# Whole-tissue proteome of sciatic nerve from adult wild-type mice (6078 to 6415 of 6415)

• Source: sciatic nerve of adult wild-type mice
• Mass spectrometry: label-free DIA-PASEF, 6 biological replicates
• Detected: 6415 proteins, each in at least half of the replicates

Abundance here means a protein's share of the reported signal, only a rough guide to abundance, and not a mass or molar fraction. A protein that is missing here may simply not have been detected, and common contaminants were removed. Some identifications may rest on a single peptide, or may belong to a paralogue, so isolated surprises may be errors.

Bnip3: 5.2 ppm; Plekhg3: 5.1 ppm; Cdc42ep2: 5.1 ppm; Ly6c1: 5.1 ppm; Gtf2e1: 5.1 ppm; Ap5z1: 5.1 ppm; Rbpms: 5.1 ppm; Traf6: 5.1 ppm; Ncor1: 5.1 ppm; Flrt3: 5.1 ppm; Ccdc8: 5.1 ppm; Os9: 5.1 ppm; Fig4: 5.1 ppm; Tmem256: 5 ppm; Sdf4: 5 ppm; Nme4: 5 ppm; Tmem114: 5 ppm; Ighmbp2: 5 ppm; Ccdc80: 5 ppm; Mapk8ip2: 5 ppm.
Slc29a3: 5 ppm; Pik3ip1: 5 ppm; Spp2: 5 ppm; Dennd2b: 5 ppm; Medag: 5 ppm; Atp11a: 5 ppm; Sdhc: 4.9 ppm; Kctd8: 4.9 ppm; Pes1: 4.9 ppm; Tnfaip8l1: 4.9 ppm; Usf2: 4.9 ppm; Ids: 4.9 ppm; mt-Co3: 4.9 ppm; Nkiras2: 4.9 ppm; Lcn2: 4.9 ppm; Bak1: 4.9 ppm; Lrrc25: 4.9 ppm; Cox15: 4.9 ppm; Asb3: 4.9 ppm; Wtap: 4.9 ppm.
Nfatc2: 4.8 ppm; Iglc2/Iglc3: 4.8 ppm; Tnk2: 4.8 ppm; Mmp17: 4.8 ppm; Rnasel: 4.8 ppm; Trip4: 4.8 ppm; Cep41: 4.8 ppm; Hace1: 4.8 ppm; Pid1: 4.8 ppm; Champ1: 4.8 ppm; Sdhaf1: 4.8 ppm; Ripk3: 4.8 ppm; Ubxn2b: 4.8 ppm; Btbd11: 4.8 ppm; Gtf3c4: 4.8 ppm; Egfl8: 4.8 ppm; Rrp9: 4.8 ppm; Smox: 4.7 ppm; Heatr6: 4.7 ppm; Rbpj: 4.7 ppm.
Cnot10: 4.7 ppm; Spire2: 4.7 ppm; Lig3: 4.7 ppm; Wwox: 4.7 ppm; Dvl2/Dvl3: 4.7 ppm; Strada: 4.7 ppm; Chchd2: 4.7 ppm; Plek: 4.7 ppm; Snx13: 4.7 ppm; Ift74: 4.7 ppm; Zdhhc3: 4.6 ppm; Cblb: 4.6 ppm; Sfrp1: 4.6 ppm; Dcbld2: 4.6 ppm; Clmp: 4.6 ppm; Reln: 4.6 ppm; Nmnat3: 4.6 ppm; Plekhh3: 4.6 ppm; Zmym4: 4.6 ppm; Cdc40: 4.5 ppm.
Slc4a7: 4.5 ppm; Fem1aa: 4.5 ppm; Dgkq: 4.5 ppm; Agmo: 4.5 ppm; Pomk: 4.5 ppm; Lipt1: 4.5 ppm; Arsk: 4.5 ppm; Mto1: 4.5 ppm; Ust: 4.5 ppm; Cdkn2c: 4.5 ppm; Dennd5b: 4.5 ppm; Atp11c: 4.5 ppm; Zhx3: 4.5 ppm; Cnot8: 4.4 ppm; Kctd5: 4.4 ppm; Rbm5: 4.4 ppm; Trim21: 4.4 ppm; Phlpp2: 4.4 ppm; Ncf2: 4.4 ppm; Bloc1s5: 4.4 ppm.
Smoc1: 4.4 ppm; Rnf13: 4.4 ppm; Safb2: 4.4 ppm; Dennd11: 4.4 ppm; Mrto4: 4.4 ppm; Rpl7l1: 4.4 ppm; Clec1a: 4.4 ppm; Eapp: 4.3 ppm; Rhod: 4.3 ppm; Kcna6: 4.3 ppm; Rassf8: 4.3 ppm; Med30: 4.3 ppm; Ly6h: 4.3 ppm; Klhl42: 4.3 ppm; Vrk3: 4.3 ppm; Ablim3: 4.3 ppm; Cybb: 4.3 ppm; Trpv4: 4.3 ppm; Smarcd3: 4.3 ppm; Nova1: 4.3 ppm.
Shc3: 4.3 ppm; Acvrl1: 4.3 ppm; Serpina3f: 4.3 ppm; Zfpl1: 4.3 ppm; Arid1a: 4.3 ppm; Gpatch11: 4.3 ppm; Ddx20: 4.2 ppm; Yipf6: 4.2 ppm; Htr3a: 4.2 ppm; Nyap2: 4.2 ppm; Nopchap1: 4.2 ppm; Elp6: 4.1 ppm; Atxn1: 4.1 ppm; Tmem126b: 4.1 ppm; Toe1: 4.1 ppm; Nfya: 4.1 ppm; Aifm3: 4.1 ppm; Lrrn4cl: 4.1 ppm; Csgalnact2: 4.1 ppm; Reep6: 4.1 ppm.
Calcrl: 4.1 ppm; Amotl2: 4.1 ppm; Mrps34: 4.1 ppm; Cd99l2: 4.1 ppm; Mmp3: 4.1 ppm; Rflnb: 4.1 ppm; Cep250: 4 ppm; Wdr19: 4 ppm; Rab11fip2: 4 ppm; Pard3b: 4 ppm; Slc25a21: 4 ppm; Phka2: 4 ppm; Mospd1: 4 ppm; Eif2ak4: 3.9 ppm; Pcdh19: 3.9 ppm; Brk1: 3.9 ppm; Krit1: 3.9 ppm; Trim65: 3.9 ppm; Nek4: 3.9 ppm; Cdk13: 3.9 ppm.
Chuk: 3.9 ppm; Hif1an: 3.9 ppm; Mzt2: 3.9 ppm; Alkbh5: 3.9 ppm; Lyrm7: 3.9 ppm; Yod1: 3.9 ppm; Smg6: 3.9 ppm; Brix1: 3.8 ppm; Obsl1: 3.8 ppm; Cib1: 3.8 ppm; Lrmda: 3.8 ppm; Gch1: 3.8 ppm; Hbb-b2: 3.8 ppm; Saysd1: 3.8 ppm; Dnajc25: 3.8 ppm; Foxp1: 3.8 ppm; Ncoa2: 3.8 ppm; Crybb3: 3.7 ppm; Mttp: 3.7 ppm; Steep1: 3.7 ppm.
Mrps17: 3.7 ppm; Zer1: 3.7 ppm; Cox4i2: 3.7 ppm; Nmd3: 3.7 ppm; Taf6: 3.7 ppm; Dhx8: 3.7 ppm; Myorg: 3.7 ppm; Eif4e3: 3.7 ppm; Rybp: 3.6 ppm; Grik1: 3.6 ppm; Atrn: 3.6 ppm; Grtp1: 3.6 ppm; Mgat2: 3.6 ppm; Eif4ebp2: 3.6 ppm; Brd7: 3.6 ppm; Trim67: 3.6 ppm; Senp7: 3.6 ppm; Slc7a6: 3.6 ppm; Loxl4: 3.6 ppm; Ccnk: 3.6 ppm.
Eng: 3.6 ppm; Arl13b: 3.5 ppm; Gtpbp3: 3.5 ppm; Pm20d2: 3.5 ppm; B9d2: 3.5 ppm; Abl1: 3.5 ppm; Fam117b: 3.5 ppm; Capn3: 3.5 ppm; Ccdc137: 3.5 ppm; Rimbp2: 3.5 ppm; Unc93b1: 3.5 ppm; Inpp4b: 3.5 ppm; Mib2: 3.5 ppm; Klhdc4: 3.4 ppm; Apbb2: 3.4 ppm; Yy1: 3.4 ppm; Depdc5: 3.4 ppm; Snrnp27: 3.4 ppm; Tefm: 3.4 ppm; Prkd2: 3.4 ppm.
Smim4: 3.4 ppm; Scgn: 3.4 ppm; Spats2: 3.4 ppm; Flvcr1: 3.4 ppm; Neu1: 3.4 ppm; Ahr: 3.4 ppm; Kdm1b: 3.4 ppm; Fsd2: 3.3 ppm; Gpr108: 3.3 ppm; Pla2g6: 3.3 ppm; Cyp4x1: 3.3 ppm; Olfm1: 3.3 ppm; Ndufa3: 3.3 ppm; Oas1a: 3.3 ppm; Nectin1: 3.3 ppm; Ranbp6: 3.3 ppm; Nos3: 3.2 ppm; Rtl9: 3.2 ppm; Cabyr: 3.2 ppm; Mlkl: 3.2 ppm.
Ctu1: 3.2 ppm; Foxj3: 3.2 ppm; Gprasp2: 3.2 ppm; Mtfp1: 3.2 ppm; Ddx31: 3.2 ppm; Znf428: 3.2 ppm; Ascc3: 3.2 ppm; Morc3: 3.2 ppm; Nfatc2ip: 3.2 ppm; Ercc2: 3.1 ppm; Cela1: 3.1 ppm; Ubr5: 3.1 ppm; Gnl3l: 3.1 ppm; Nacc2: 3.1 ppm; Tprkb: 3.1 ppm; Tcp11l2: 3.1 ppm; Znf276: 3.1 ppm; Frmd6: 3.1 ppm; Cox6a1: 3.1 ppm; Ppp1r16b: 3.1 ppm.
P2ry2: 3 ppm; Ubqln4: 3 ppm; Myl4: 3 ppm; Nyap1: 3 ppm; Gpkow: 3 ppm; Znf830: 3 ppm; Rasa2: 2.9 ppm; Klf13: 2.9 ppm; Ep400: 2.9 ppm; Padi4: 2.9 ppm; Igf1r: 2.9 ppm; Ppp1r14c: 2.8 ppm; Usp48: 2.8 ppm; Eif1ad: 2.8 ppm; Phf14: 2.8 ppm; Dph1: 2.8 ppm; Vps9d1: 2.8 ppm; Ankib1: 2.8 ppm; Abcc5: 2.8 ppm; Mon1b: 2.8 ppm.
Slc9b1: 2.7 ppm; Bin2: 2.7 ppm; Phc2: 2.7 ppm; Proser2: 2.7 ppm; Tfeb: 2.6 ppm; Glb1l2: 2.6 ppm; Brd2: 2.6 ppm; Fgd4: 2.6 ppm; B4galt5: 2.6 ppm; Notch3: 2.6 ppm; Fra10ac1: 2.5 ppm; Akap1: 2.5 ppm; Tgfbr1: 2.5 ppm; Ppp1r1c: 2.5 ppm; Leng8: 2.5 ppm; Actr5: 2.4 ppm; Nop16: 2.4 ppm; Stk32c: 2.4 ppm; Fbxo31: 2.3 ppm; Mgme1: 2.3 ppm.
Spice1: 2.3 ppm; Cacng6: 2.2 ppm; Ptk7: 2.2 ppm; Rnpepl1: 2.1 ppm; S100a3: 2.1 ppm; Mcl1: 2.1 ppm; Rhoj: 2.1 ppm; Rpf2: 2 ppm; Anln: 2 ppm; Lrp4: 2 ppm; Shc2: 2 ppm; Trim26: 2 ppm; Rpp38: 2 ppm; Pclo: 1.9 ppm; Coq4: 1.9 ppm; Odad4: 1.9 ppm; Prrc2b: 1.9 ppm; Treml1: 1.8 ppm; Syf2: 1.8 ppm; Pam16: 1.8 ppm.
Fblim1: 1.7 ppm; Gorab: 1.6 ppm; Fbxw8: 1.6 ppm; Bbs4: 1.6 ppm; Idnk: 1.6 ppm; Tsen34: 1.6 ppm; Nup210: 1.6 ppm; Nudt8: 1.5 ppm; Sap30bp: 1.5 ppm; Pex1: 1.5 ppm; Hdac5: 1.4 ppm; Snx10: 1.3 ppm; Cep135: 1.3 ppm; Dus2: 1.3 ppm; Usp30: 1.2 ppm; Slc30a5: 1.2 ppm; Ndst1: 1.1 ppm; Med23: 1.1 ppm.